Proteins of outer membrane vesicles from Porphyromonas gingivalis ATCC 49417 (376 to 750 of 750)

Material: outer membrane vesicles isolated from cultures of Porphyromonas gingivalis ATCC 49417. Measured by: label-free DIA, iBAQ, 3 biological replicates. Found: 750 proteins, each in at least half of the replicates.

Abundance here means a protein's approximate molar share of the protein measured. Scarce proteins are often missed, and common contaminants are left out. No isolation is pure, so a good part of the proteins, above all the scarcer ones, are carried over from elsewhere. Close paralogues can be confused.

gene,description,share (ppm),seen_in
NY151_06780,Lipoprotein,31,3/3
NY151_01575,Uncharacterized protein,31,3/3
NY149_01575,N-acetyltransferase,31,3/3
NY151_09250,GH92 family glycosyl hydrolase,31,3/3
NY149_03290,Rhomboid family intramembrane serine protease,31,3/3
NY151_06730,LUD domain-containing protein,30,3/3
NY151_04805,Tryptophanase,30,3/3
NY151_00095,DUF5686 family protein,29,3/3
NY149_00855,HU family DNA-binding protein,28,3/3
NY149_08155,Nucleoside recognition domain-containing protein,27,3/3
NY151_01570,3-methyl-2-oxobutanoate dehydrogenase subunit VorB,27,3/3
NY151_01735,Glycosyltransferase family 87 protein,27,3/3
NY151_04225,Meso-diaminopimelate D-dehydrogenase,27,3/3
NY151_08345,LytB,27,3/3
NY151_00025,Metallophosphoesterase,26,3/3
NY151_00515,DUF4294 domain-containing protein,26,3/3
NY151_05150,Pyridoxal phosphate-dependent aminotransferase,26,3/3
NY149_07900,Purine nucleoside phosphorylase,26,3/3
NY151_06740,OmpA family protein,26,3/3
NY151_02560,Alpha/beta hydrolase family protein,25,3/3
NY149_03300,Endonuclease/exonuclease/phosphatase family protein,25,3/3
NY151_02780,Outer membrane protein beta-barrel domain-containing protein,25,3/3
NY151_06935,ABC transporter permease,25,3/3
NY151_02930,DUF4105 domain-containing protein,25,3/3
NY151_06185,Hotdog fold domain-containing protein,25,3/3
NY151_08650,VWA domain-containing protein,24,3/3
trxA,Thioredoxin,24,3/3
NY149_07165,Riboflavin synthase,24,3/3
NY151_02830,DUF389 domain-containing protein,24,3/3
NY151_02240,exo-alpha-sialidase,24,3/3
NY151_03070,Efflux RND transporter permease subunit,23,3/3
NY151_03415,DoxX family protein,23,3/3
NY151_08440,Cell division protein FtsX,22,3/3
NY151_04880,Chromosome segregation protein SMC,22,3/3
NY151_01580,Thiamine pyrophosphate-dependent enzyme,22,3/3
NY151_01780,Phosphatase PAP2 family protein,22,3/3
NY151_00285,Family 10 glycosylhydrolase,22,3/3
NY151_00070,beta-N-acetylhexosaminidase,22,3/3
NY151_07210,YihY/virulence factor BrkB family protein,21,3/3
yajC,Preprotein translocase subunit YajC,21,3/3
nqrD,Na(+)-translocating NADH-quinone reductase subunit D,21,3/3
fbp,"Fructose-1,6-bisphosphatase class 3",20,3/3
NY149_03865,3-phosphoglycerate dehydrogenase,20,3/3
NY151_10935,M56 family metallopeptidase,20,3/3
NY151_02175,Glycosyltransferase family 39 protein,20,3/3
NY151_08925,DNA translocase FtsK,20,3/3
NY151_09650,Internalin,19,3/3
NY151_09020,DUF6249 domain-containing protein,19,3/3
aroQ,3-dehydroquinate dehydratase,19,3/3
NY151_08810,Succinate dehydrogenase/fumarate reductase iron-sulfur subunit,19,3/3
fhs,Formate--tetrahydrofolate ligase,19,3/3
rpoC,DNA-directed RNA polymerase subunit beta',19,3/3
NY151_07320,Tetracycline resistance protein TetQ,19,3/3
NY151_00850,Phosphate transporter,19,3/3
lgt,Phosphatidylglycerol--prolipoprotein diacylglyceryl transferase,18,3/3
hutI,Imidazolonepropionase,18,3/3
dnaK,Chaperone protein DnaK,17,3/3
NY151_06610,DUF4369 domain-containing protein,17,3/3
NY151_01270,Alpha-L-fucosidase,17,3/3
ftsH,ATP-dependent zinc metalloprotease FtsH,17,3/3
asnS,Asparagine--tRNA ligase,17,3/3
sulP,Sulfate permease,17,3/3
gcvP,glycine dehydrogenase (aminomethyl-transferring),17,3/3
deoC,Deoxyribose-phosphate aldolase,17,3/3
NY151_06250,3-hydroxybutyryl-CoA dehydrogenase,16,3/3
NY151_04485,PKD domain-containing protein,16,3/3
fabF,3-oxoacyl-[acyl-carrier-protein] synthase 2,16,3/3
NY151_04060,Uncharacterized protein,16,3/3
NY149_08800,Transporter substrate-binding domain-containing protein,16,3/3
NY151_06750,"6-carboxy-5,6,7,8-tetrahydropterin synthase",16,3/3
NY151_06930,ABC transporter permease,16,3/3
NY151_00075,Aminotransferase class I/II-fold pyridoxal phosphate-dependent enzyme,16,3/3
pnp,Polyribonucleotide nucleotidyltransferase,16,3/3
gcvT,Aminomethyltransferase,16,3/3
NY151_10295,PCMD domain-containing protein,16,3/3
NY149_04935,ABC transporter permease,15,3/3
nifJ,Pyruvate:ferredoxin (Flavodoxin) oxidoreductase,15,3/3
NY151_03600,beta-galactosidase,14,3/3
NY149_07160,Nitroreductase family protein,14,3/3
rseP,Zinc metalloprotease,14,3/3
NY151_00300,Efflux RND transporter permease subunit,14,3/3
NY151_04480,Type VI secretion system transmembrane protein TssO,14,3/3
NY151_08655,VWA domain-containing protein,14,3/3
NY151_00400,Dihydroorotate dehydrogenase-like protein,14,3/3
NY149_07050,Mpv17 / PMP22 family protein,13,3/3
NY151_05225,CapA family protein,13,3/3
fabG,3-oxoacyl-[acyl-carrier-protein] reductase,13,3/3
prs,Ribose-phosphate pyrophosphokinase,13,3/3
NY151_02585,2-oxoacid:ferredoxin oxidoreductase subunit beta,13,3/3
NY151_00665,Sulfate exporter family transporter,13,3/3
NY151_03715,Acetyl-CoA hydrolase/transferase C-terminal domain-containing protein,13,3/3
NY151_10870,MFS transporter,13,3/3
NY149_08095,IMP dehydrogenase,13,3/3
queF,NADPH-dependent 7-cyano-7-deazaguanine reductase,13,3/3
ptk1,non-specific protein-tyrosine kinase,13,3/3
groES,Co-chaperonin GroES,13,3/3
NY151_01890,Alpha-L-fucosidase,13,3/3
NY151_10250,ABC transporter permease,12,3/3
NY151_06265,DUF3108 domain-containing protein,12,3/3
ppdK,"Pyruvate, phosphate dikinase",12,3/3
NY151_10020,Transglycosylase SLT domain-containing protein,12,3/3
NY151_08665,BatD family protein,12,3/3
ackA,Acetate kinase,12,3/3
mce,Methylmalonyl-CoA epimerase,12,3/3
NY151_10035,Lysylphosphatidylglycerol synthase transmembrane domain-containing protein,12,3/3
NY151_04795,Rhomboid family intramembrane serine protease,12,3/3
NY149_07595,DJ-1/PfpI family protein,12,3/3
NY151_05100,SPFH/Band 7/PHB domain protein,11,3/3
NY151_10255,ABC transporter permease,11,3/3
NY151_02695,Uncharacterized protein,11,3/3
NY151_09040,Efflux RND transporter periplasmic adaptor subunit,11,3/3
NY151_09535,Uncharacterized protein,11,3/3
NY151_01205,Lipocalin-like domain-containing protein,11,3/3
NY151_01375,S41 family peptidase,11,3/3
rplJ,Large ribosomal subunit protein uL10,11,3/3
NY151_08985,D-alanyl-D-alanine dipeptidase,11,3/3
NY151_05910,Transporter substrate-binding domain-containing protein,11,3/3
NY151_04765,Transporter,11,3/3
megL,L-methionine gamma-lyase,10,3/3
NY151_00740,Uncharacterized protein,10,3/3
NY151_06590,Sugar transferase,10,3/3
nadC,nicotinate-nucleotide diphosphorylase (carboxylating),10,3/3
NY151_08635,MoxR family ATPase,10,3/3
NY151_00015,Acyltransferase family protein,10,3/3
rpoB,DNA-directed RNA polymerase subunit beta,9.9,3/3
NY151_02055,Nitroreductase family protein,9.8,3/3
NY151_01130,DUF4954 family protein,9.8,3/3
dapA,4-hydroxy-tetrahydrodipicolinate synthase,9.8,3/3
NY149_03505,Uncharacterized protein,9.7,3/3
NY151_06825,Phosphoethanolamine transferase,9.5,3/3
NY149_04415,Electron transfer flavoprotein subunit beta/FixA family protein,9.5,3/3
NY151_06915,Acetyl-CoA hydrolase/transferase family protein,9.3,3/3
NY151_04465,Type VI secretion system baseplate subunit TssK,9.3,3/3
NY151_03465,TonB family protein,9.3,3/3
NY151_04070,Acyl-CoA dehydrogenase family protein,9.2,3/3
NY151_00450,GTP cyclohydrolase 1 type 2 homolog,9.1,3/3
pyrE,Orotate phosphoribosyltransferase,8.9,3/3
NY149_02175,Fumarate reductase/succinate dehydrogenase flavoprotein subunit,8.8,3/3
NY151_02685,DUF4010 domain-containing protein,8.7,3/3
NY151_02580,2-oxoacid:acceptor oxidoreductase subunit alpha,8.6,3/3
ribH,"6,7-dimethyl-8-ribityllumazine synthase",8.5,3/3
rplK,Large ribosomal subunit protein uL11,8.4,3/3
glnS,Glutamine--tRNA ligase,8.2,3/3
gyrA,DNA gyrase subunit A,8.2,3/3
pheT,Phenylalanine--tRNA ligase beta subunit,7.9,3/3
NY151_02635,DUF6261 family protein,7.9,3/3
coaBC,Coenzyme A biosynthesis bifunctional protein CoaBC,7.8,3/3
NY151_02275,Flavin reductase family protein,7.8,3/3
NY151_06965,Nitroreductase family protein,7.7,3/3
nadE,Glutamine-dependent NAD(+) synthetase,7.5,3/3
NY151_05485,Anaerobic ribonucleoside triphosphate reductase,7.4,3/3
NY151_04375,Imm30 family immunity protein,7.4,3/3
NY151_04710,Thiol protease/hemagglutinin PrtT,7.4,3/3
pyrF,Orotidine 5'-phosphate decarboxylase,7.3,3/3
glgP,Alpha-glucan family phosphorylase,7.3,3/3
NY151_04475,Type VI secretion system transmembrane protein TssQ,7.3,3/3
rplY,Large ribosomal subunit protein bL25,7.2,3/3
NY149_00690,Transglutaminase-like domain-containing protein,7.2,3/3
fabH,Beta-ketoacyl-[acyl-carrier-protein] synthase III,7.1,3/3
NY151_06925,ABC transporter ATP-binding protein,7.1,3/3
NY151_05630,Uncharacterized protein,7.1,3/3
NY149_07260,PAS domain-containing protein,7.1,3/3
NY151_00255,PspC domain-containing protein,7,3/3
NY151_03645,Indolepyruvate oxidoreductase subunit IorA,6.8,3/3
NY151_01895,Transketolase,6.8,3/3
NY151_05775,Uncharacterized protein,6.6,3/3
rplX,Large ribosomal subunit protein uL24,6.6,3/3
metG,Methionine--tRNA ligase,6.6,3/3
NY149_00030,Multidrug export protein MepA,6.5,3/3
gyrB,DNA gyrase subunit B,6.4,3/3
NY151_10780,HU family DNA-binding protein,6.3,2/3
rho,Transcription termination factor Rho,6.3,3/3
rplS,Large ribosomal subunit protein bL19,6.3,3/3
ribBA,Riboflavin biosynthesis protein RibBA,6.3,3/3
NY151_04360,Phage baseplate assembly protein V,6.3,3/3
lpxK,Tetraacyldisaccharide 4'-kinase,6.2,3/3
rnr,Ribonuclease R,6,3/3
NY151_09390,Aspartate ammonia-lyase,6,3/3
NY149_11320,GlsB/YeaQ/YmgE family stress response membrane protein,5.7,3/3
kbl,2-amino-3-ketobutyrate coenzyme A ligase,5.7,3/3
NY151_01665,Cation:proton antiporter,5.6,3/3
NY151_03250,Cell division protein FtsQ,5.6,3/3
uppP,Undecaprenyl-diphosphatase,5.5,3/3
NY149_04375,Zinc-binding dehydrogenase,5.5,3/3
mltG,Endolytic murein transglycosylase,5.5,3/3
NY151_09185,Helix-hairpin-helix domain-containing protein,5.4,3/3
NY151_06010,SRPBCC family protein,5.4,3/3
thiG,Thiazole synthase,5.4,3/3
tsf,Elongation factor Ts,5.4,3/3
NY151_00795,Helix-hairpin-helix domain-containing protein,5.3,3/3
NY151_02255,Uncharacterized protein,5.3,3/3
pheS,Phenylalanine--tRNA ligase alpha subunit,5.3,3/3
NY151_05850,TetR/AcrR family transcriptional regulator,5.2,3/3
NY151_05625,Uncharacterized protein,5.2,3/3
rplF,Large ribosomal subunit protein uL6,5.1,3/3
sppA,Signal peptide peptidase SppA,5.1,3/3
NY151_03955,Aldoketomutase,5,3/3
NY151_00445,C4-type zinc ribbon domain-containing protein,4.9,3/3
folD,Bifunctional protein FolD,4.8,3/3
NY151_03690,ABC transporter permease,4.7,3/3
NY149_08250,YbbR-like domain-containing protein,4.6,3/3
NY151_01810,Redoxin domain-containing protein,4.6,3/3
NY151_07270,ABC transporter ATP-binding protein,4.6,3/3
NY151_07415,Sugar transporter,4.6,3/3
thiC,Phosphomethylpyrimidine synthase,4.5,3/3
serS,Serine--tRNA ligase,4.5,3/3
NY151_01340,Leucine-rich repeat protein,4.4,3/3
NY149_03955,Rne/Rng family ribonuclease,4.3,3/3
lpxA,Acyl-ACP--UDP-N-acetylglucosamine O-acyltransferase,4.3,3/3
NY151_06075,Uncharacterized protein,4.2,3/3
mraY,Phospho-N-acetylmuramoyl-pentapeptide-transferase,4.2,3/3
NY149_09685,V-type ATP synthase subunit B,4.2,3/3
NY151_08520,Cobaltochelatase subunit CobN,4.2,3/3
NY151_01625,V-type ATP synthase subunit E,4.2,3/3
rpsC,Small ribosomal subunit protein uS3,4.1,3/3
NY151_03680,ABC transporter permease,4.1,3/3
map,Methionine aminopeptidase,4,3/3
NY151_07220,Peptidoglycan DD-metalloendopeptidase family protein,4,3/3
NY151_09975,Immunoreactive 47 kD antigen PG120,4,3/3
NY151_08570,Sulfatase-like hydrolase/transferase,3.9,3/3
rpsD,Small ribosomal subunit protein uS4,3.8,3/3
NY151_03315,LptF/LptG family permease,3.8,3/3
NY151_07460,Cytochrome d ubiquinol oxidase subunit II,3.8,3/3
rpsJ,Small ribosomal subunit protein uS10,3.7,3/3
infC,Translation initiation factor IF-3,3.7,3/3
NY151_02940,Type II CAAX endopeptidase family protein,3.7,3/3
rpsK,Small ribosomal subunit protein uS11,3.7,3/3
hutH,Histidine ammonia-lyase,3.7,3/3
NY151_06625,EpsG family protein,3.7,3/3
purC,Phosphoribosylaminoimidazole-succinocarboxamide synthase,3.7,3/3
rplE,Large ribosomal subunit protein uL5,3.6,3/3
pta,Phosphate acetyltransferase,3.6,3/3
NY151_05705,type I site-specific deoxyribonuclease,3.6,3/3
NY149_03860,DUF1015 domain-containing protein,3.6,3/3
NY149_01495,CvpA family protein,3.5,3/3
NY149_08965,Cyclodeaminase/cyclohydrolase family protein,3.5,3/3
NY151_00245,histidine kinase,3.5,3/3
rnz,Ribonuclease Z,3.5,3/3
NY151_02895,Decaprenyl-phosphate phosphoribosyltransferase,3.5,3/3
NY151_08695,HDIG domain-containing protein,3.5,3/3
NY151_02825,Oligosaccharide flippase family protein,3.4,3/3
NY149_07940,AAA family ATPase,3.4,3/3
purB,Adenylosuccinate lyase,3.3,3/3
NY151_10275,RNA helicase,3.3,3/3
NY151_04935,Uridine phosphorylase,3.3,3/3
NY149_04645,Vitamin B12-dependent ribonucleotide reductase,3.3,3/3
rodA,Rod shape-determining protein RodA,3.2,3/3
clpX,ATP-dependent Clp protease ATP-binding subunit ClpX,3.2,3/3
NY151_01910,NADP-dependent malic enzyme,3.2,3/3
NY149_07885,Transporter,3.2,3/3
NY151_03480,MATE family efflux transporter,3.2,3/3
pyrB,Aspartate carbamoyltransferase,3.2,3/3
hisS,Histidine--tRNA ligase,3.2,3/3
NY149_02500,Acyl-CoA thioesterase,3.1,3/3
pyrI,Aspartate carbamoyltransferase regulatory chain,3.1,3/3
lpdA,Dihydrolipoyl dehydrogenase,3.1,3/3
ablA,"L-lysine 2,3-aminomutase",3,3/3
NY149_11215,Adenylyltransferase/cytidyltransferase family protein,3,3/3
ssb,Single-stranded DNA-binding protein,3,3/3
rpsA,30S ribosomal protein S1,2.8,3/3
NY151_05145,Acetate--CoA ligase family protein,2.8,3/3
NY151_00645,Phospho-sugar mutase,2.8,3/3
NY151_01725,Polysaccharide deacetylase family protein,2.7,3/3
atpA,V-type ATP synthase alpha chain,2.7,3/3
mgtE,Magnesium transporter MgtE,2.7,3/3
htpG,Chaperone protein HtpG,2.7,3/3
folB,"7,8-dihydroneopterin aldolase",2.7,3/3
rsxC,Ion-translocating oxidoreductase complex subunit C,2.7,3/3
NY151_08675,Phosphatase PAP2 family protein,2.7,3/3
NY151_04750,Fumarate hydratase class I,2.6,3/3
NY151_00830,Sugar transferase,2.6,3/3
rpsM,Small ribosomal subunit protein uS13,2.5,2/3
NY149_08195,LptF/LptG family permease,2.5,3/3
NY149_07545,Iron ABC transporter permease,2.5,3/3
rplV,Large ribosomal subunit protein uL22,2.5,3/3
rpsB,Small ribosomal subunit protein uS2,2.5,3/3
pdxH,Pyridoxine/pyridoxamine 5'-phosphate oxidase,2.5,3/3
NY151_02185,Plasmid pRiA4b Orf3-like domain-containing protein,2.5,3/3
folE,GTP cyclohydrolase 1,2.4,3/3
tig,Trigger factor,2.4,3/3
NY151_03215,Penicillin-binding protein,2.4,3/3
NY149_07490,HAD-IIIA family hydrolase,2.3,3/3
trxB,Thioredoxin reductase,2.3,3/3
rplQ,Large ribosomal subunit protein bL17,2.3,3/3
NY149_01725,Rhodanese-like domain-containing protein,2.2,3/3
NY151_09255,GH92 family glycosyl hydrolase,2.2,3/3
pdxA,4-hydroxythreonine-4-phosphate dehydrogenase PdxA,2.2,3/3
rplU,Large ribosomal subunit protein bL21,2.2,3/3
NY149_04470,Response regulator transcription factor,2.2,3/3
purH,Bifunctional purine biosynthesis protein PurH,2.2,3/3
NY149_03445,Glycerol-3-phosphate dehydrogenase,2.1,3/3
NY151_05110,proton-translocating NAD(P)(+) transhydrogenase,2.1,3/3
NY151_01550,NAD(P)H-dependent oxidoreductase,2.1,3/3
feoB,Ferrous iron transport protein B,2.1,3/3
hemH,Ferrochelatase,2,3/3
thrS,Threonine--tRNA ligase,2,3/3
NY151_00815,Tetratricopeptide repeat protein,2,3/3
queA,S-adenosylmethionine:tRNA ribosyltransferase-isomerase,2,3/3
NY151_10055,CDP-Glycerol:Poly(Glycerophosphate) glycerophosphotransferase,1.9,3/3
nqrA,Na(+)-translocating NADH-quinone reductase subunit A,1.9,3/3
NY151_10670,DUF4494 domain-containing protein,1.8,3/3
NY151_00580,LTA synthase family protein,1.8,3/3
NY151_04075,Electron transfer flavoprotein subunit alpha/FixB family protein,1.8,3/3
fusA,Elongation factor G,1.8,3/3
NY151_09750,DUF805 domain-containing protein,1.7,3/3
nagB,Glucosamine-6-phosphate deaminase,1.7,3/3
NY151_07150,GH92 family glycosyl hydrolase,1.7,3/3
NY151_05325,phospholipase D,1.6,3/3
NY151_08980,HAD-IIB family hydrolase,1.6,3/3
NY151_10485,Cation diffusion facilitator family transporter,1.6,3/3
NY151_04370,PAAR-like protein,1.5,3/3
ahpC,Alkyl hydroperoxide reductase C,1.5,3/3
NY151_06655,Iron-containing alcohol dehydrogenase,1.5,3/3
NY151_09920,Nucleotidyltransferase,1.4,2/3
ileS,Isoleucine--tRNA ligase,1.4,3/3
rplD,Large ribosomal subunit protein uL4,1.4,3/3
NY151_01455,Nucleoside permease,1.4,3/3
NY151_07375,FtsX-like permease family protein,1.4,3/3
NY151_07765,AAA family ATPase,1.4,3/3
NY151_03835,PepSY-like domain-containing protein,1.3,3/3
NY151_08645,Protein BatD,1.3,3/3
NY151_04365,Uncharacterized protein,1.3,3/3
NY151_03685,FtsX-like permease family protein,1.3,3/3
mreB,Cell shape-determining protein MreB,1.3,3/3
secA,Protein translocase subunit SecA,1.2,3/3
efp,Elongation factor P,1.2,3/3
NY151_10050,Polysaccharide biosynthesis C-terminal domain-containing protein,1.2,3/3
NY151_10525,Translocation/assembly module TamB domain-containing protein,1.2,3/3
glmM,Phosphoglucosamine mutase,1.2,3/3
rplM,Large ribosomal subunit protein uL13,1.2,3/3
purA,Adenylosuccinate synthetase,1.1,3/3
mazG,Nucleoside triphosphate pyrophosphohydrolase,1.1,3/3
NY151_08660,Tetratricopeptide repeat protein,1.1,3/3
carB,carbamoyl-phosphate synthase (ammonia),1.1,3/3
NY151_07445,GH92 family glycosyl hydrolase,1,3/3
NY151_00305,Efflux RND transporter periplasmic adaptor subunit,0.95,3/3
rnfB,Ion-translocating oxidoreductase complex subunit B,0.92,2/3
NY151_06125,Ppx/GppA phosphatase N-terminal domain-containing protein,0.9,3/3
NY151_09215,Gamma-glutamyl-gamma-aminobutyrate hydrolase family protein,0.89,3/3
NY151_08350,NAD(P)-dependent oxidoreductase,0.85,3/3
recA,Protein RecA,0.83,3/3
NY151_10005,AAA family ATPase,0.81,3/3
rplC,Large ribosomal subunit protein uL3,0.81,3/3
NY151_06775,O-antigen ligase family protein,0.78,3/3
aspS,Aspartate--tRNA ligase,0.77,3/3
NY151_07620,Nucleotidyltransferase,0.77,3/3
gpmA,"2,3-bisphosphoglycerate-dependent phosphoglycerate mutase",0.76,3/3
NY151_08640,DUF58 domain-containing protein,0.75,3/3
raiA,Ribosome-associated translation inhibitor RaiA,0.72,3/3
NY151_10500,Translocation/assembly module TamB,0.71,3/3
NY151_09140,Glycogen debranching enzyme N-terminal domain-containing protein,0.62,3/3
NY151_09280,ABC transporter ATP-binding protein,0.55,3/3
NY151_07475,Beta-galactosidase,0.55,3/3
NY151_06620,Glycosyltransferase,0.54,3/3
NY151_03235,Probable peptidoglycan glycosyltransferase FtsW,0.52,3/3
murA,UDP-N-acetylglucosamine 1-carboxyvinyltransferase,0.52,2/3
dxs,1-deoxy-D-xylulose-5-phosphate synthase,0.51,2/3
NY149_03525,SRPBCC family protein,0.47,2/3
lysS,Lysine--tRNA ligase,0.46,3/3
mrdA,Penicillin-binding protein 2,0.45,3/3
cdd,Cytidine deaminase,0.44,2/3
NY149_04275,DUF349 domain-containing protein,0.44,3/3
nusA,Transcription termination/antitermination protein NusA,0.37,2/3
NY151_06305,Bifunctional oligoribonuclease/PAP phosphatase NrnA,0.37,3/3
NY151_01600,V-type ATP synthase subunit I,0.33,3/3
NY151_11175,Glycosyltransferase family 2 protein,0.3,3/3
NY149_03670,PhoH family protein,0.24,3/3
argS,Arginine--tRNA ligase,0.24,3/3
NY151_01620,DUF2764 domain-containing protein,0.21,3/3
NY151_06045,Lipase,0.21,2/3
NY151_02090,DNA alkylation repair protein,0.19,3/3
lon,Lon protease,0.17,3/3
pgk,Phosphoglycerate kinase,0.17,2/3
NY151_07525,Polysaccharide deacetylase family protein,0.16,3/3
cas10,Type III-B CRISPR-associated protein Cas10/Cmr2,0.13,2/3